# GLRX3, Glutaredoxin-3 in Macaca mulatta

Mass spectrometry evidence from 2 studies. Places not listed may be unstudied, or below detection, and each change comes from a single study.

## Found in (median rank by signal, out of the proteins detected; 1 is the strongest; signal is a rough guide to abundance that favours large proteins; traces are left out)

thymus — rank 1100 of 6800 (1 study)
pancreas — rank 1000 of 5300 (1 study)
skeletal muscle — rank 710 of 2000 (1 study)
cecum — rank 1300 of 6500 (1 study)
skin of back — rank 1200 of 5300 (1 study)
stomach — rank 1400 of 6600 (1 study)
kidney — rank 1400 of 5900 (1 study)
duodenum — rank 1400 of 5900 (1 study)
pituitary gland — rank 1500 of 7200 (1 study)
spleen — rank 1400 of 6400 (1 study)
fallopian tube — rank 1500 of 6400 (1 study)
hypothalamus — rank 1500 of 6100 (1 study)
femoral vein — rank 1100 of 3300 (1 study)
seminal plasma — rank 770 of 1600 (1 study)
ileocecum — rank 1400 of 5300 (1 study)
adrenal gland — rank 1700 of 7100 (1 study)
femoral artery — rank 1200 of 3500 (1 study)
lung — rank 1700 of 6200 (1 study)
heart — rank 1200 of 3300 (1 study)
hippocampus — rank 1700 of 5800 (1 study)
aortic arch — rank 1600 of 4800 (1 study)
ovary — rank 1500 of 4400 (1 study)
liver — rank 1600 of 4900 (1 study)
carotid artery — rank 1600 of 4500 (1 study)
superior temporal gyrus — rank 1800 of 6000 (1 study)
supramarginal gyrus — rank 1900 of 6200 (1 study)
frontal pole — rank 1900 of 6000 (1 study)
uterus — rank 1800 of 4800 (1 study)
thyroid gland — rank 1900 of 5000 (1 study)
facial skin — rank 1900 of 3400 (1 study)